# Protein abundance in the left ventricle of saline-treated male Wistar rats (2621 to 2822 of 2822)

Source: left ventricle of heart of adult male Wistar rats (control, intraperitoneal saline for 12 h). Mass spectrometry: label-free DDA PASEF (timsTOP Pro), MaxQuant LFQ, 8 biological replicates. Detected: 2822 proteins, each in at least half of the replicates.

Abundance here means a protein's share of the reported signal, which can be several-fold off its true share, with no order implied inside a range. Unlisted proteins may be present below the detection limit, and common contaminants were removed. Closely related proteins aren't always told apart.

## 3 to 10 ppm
* A2m
* Ablim3
* Abra
* Acbd3
* Acox3
* Adam10
* Adi1
* Agfg2
* Agpat5
* Alpk3
* Ankfy1
* Ano10
* Ap3m1
* Appl2
* Arfgap1
* Arfip1
* Arhgef1
* Arih2
* Arvcf
* Atp6v0a1
* Atp6v1h
* Babam2
* Bcas2
* Bche
* Bri3bp
* Btf3l4
* C8a
* C8b
* Cacnb2/Cacnb4/Cacnb3
* Cad
* Ccdc25
* Ccdc9b
* Ccs
* Chd4
* Ciao3
* Cirbp
* Cmas
* Commd3
* Commd9
* Crppa
* Csnk1d
* Dab2
* Ddx21
* Ddx46
* Dennd4c
* Dera
* Dmpk
* Dnajc10
* Dusp23
* Eefsec
* Eif2b5
* Eif2s3y
* Elac2
* Elp2
* Enpp1
* Epm2a
* Ergic1
* Esyt2
* Fkbp10
* G6pdx
* Gbp7
* Git1
* Golim4
* Grhpr
* Gsdmd
* Gsta6
* Hdgfl3
* Hif1an
* Hp
* Hspa12a
* Ifit2
* Ifit3
* Ilkap
* Ipo4
* Irf2bpl
* Lgals3bp
* Lipe
* Lrpap1
* Lrrfip1
* Lyn
* Map1b
* Metap1d
* Mettl27
* Mief2
* Mlf1
* Mlst8
* Mmgt1
* Mospd1
* Mrpl20
* Mrpl42
* Mrpl58
* Mrps24
* Mtmr2
* Mtrf1
* Mul1
* Mx3/Mx2
* Myo6
* Napepld
* Ncam1
* Ncln
* Ndrg1
* Ndrg4
* Niban1
* Nisch
* Nos3
* Nup155
* Nup43
* Oga
* Pam
* Papln
* Pbdc1
* Pdp2
* Pfas
* Phf5a
* Pi4k2a
* Plcg1
* Plekhf1
* Prpsap1
* Psmf1
* Psmg1
* Ptgfrn
* Rab8a
* Rab9a
* Rasa1
* Rasip1
* Rbm20
* Rbp1
* Rcc1
* Rcn2
* Rfk
* Rig1
* Rilpl1
* Rnase4
* Rnf7
* Rpl35a
* Rprd1b
* Samhd1
* Sdhaf1
* Sec62
* Seh1l
* Selenot
* Septin4
* Sf1
* Sfxn3
* Sgpl1
* Sik3
* Skic2
* Skic3
* Slc25a24
* Slc25a51
* Slc4a3
* Smarca4
* Srp9
* Stt3a
* Sugp2
* Tapt1
* Tbcd
* Tbl1xr1
* Tgfb1i1
* Tial1
* Tjp2
* Tkfc
* Tm9sf3
* Tm9sf4
* Tnfaip8
* Tnks1bp1
* Trappc8
* Trip10
* Trip12
* Trmt112
* Tsr2
* Ttll12
* Tuba1c
* Uba2
* Ube2z
* Uchl1
* Usp10
* Usp19
* Usp39
* Vps16
* Vps37b
* Wdr37
* Wdr77
* Wwp1
* Xpo7
* Ykt6
* Znf22

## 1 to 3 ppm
* Agps
* Aspscr1
* Cars1
* CEFIP
* Emilin1
* Ist1
* Itga9
* Mecp2
* Myo18b
* Nde1/Ndel1
* Ptcd2
* Rab31
* Slc9a1
* Trip6
* Umps